Sus scrofa ASPN (Asporin)

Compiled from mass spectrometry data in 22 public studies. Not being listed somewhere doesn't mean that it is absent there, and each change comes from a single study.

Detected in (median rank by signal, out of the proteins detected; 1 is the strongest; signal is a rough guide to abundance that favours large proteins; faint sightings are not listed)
* small intestine submucosa; #21 of 1300 (1 study)
* breast; #67 of 2200 (1 study)
* longissimus dorsi muscle; #310 of 5100 (1 study)
* artery; #330 of 2100 (1 study)
* vocal fold; #300 of 1600 (1 study)
* lung; #440 of 2800 (2 studies, 160 to 720)
* skeletal muscle; #430 of 1900 (2 studies, 360 to 510)
* granulosa cells; #630 of 3100 (1 study)
* heart; #580 of 2400 (1 study)
* heart left ventricle; #610 of 2400 (2 studies, 570 to 650)
* endometrium; #890 of 5100 (1 study)
* blood plasma; #450 of 1000 (1 study)
* right atrium; #1000 of 5200 (1 study)
* lung lower lobe; #890 of 3200 (1 study)
* lung; #1100 of 4200 (2 studies, 700 to 1400)
* heart; #630 of 1400 (1 study)
* pancreas; #1400 of 6500 (2 studies, 1300 to 1500)
* right ventricle; #1400 of 5000 (1 study)
* anterior pituitary cells; #1600 of 6400 (1 study)
* left atrium; #1500 of 5200 (1 study)
* lung upper lobe; #1200 of 2900 (1 study)
* left ventricle; #1900 of 5000 (1 study)
* liver; #2900 of 5600 (1 study)

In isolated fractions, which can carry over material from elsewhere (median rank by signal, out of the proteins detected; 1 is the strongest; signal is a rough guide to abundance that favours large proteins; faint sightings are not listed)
* small intestine, extracellular matrix; #11 of 700 (1 study)
* small intestine, decellularized extracellular matrix; #8 of 320 (1 study)
* stomach, extracellular matrix; #43 of 560 (1 study)
* stomach, decellularized extracellular matrix; #35 of 310 (1 study)
* breast, decellularized extracellular matrix; #100 of 1300 (1 study)
* artery, decellularized extracellular matrix; #240 of 2400 (1 study)

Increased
* liver of 3-day-old wild-type piglets; born to hyperglycemic mothers vs born to normoglycemic mothers: 1.7x (n=9)
* skeletal muscle (tibialis cranialis) of 3.5-month-old pigs; Duchenne muscular dystrophy model (DMD exon 52 deletion) vs wild type: 2.6x (n=3)

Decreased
* longissimus dorsi muscle of small-body Lijiang pigs; 6 months vs 0 months old, small-body Lijiang pigs: 4x (n=3)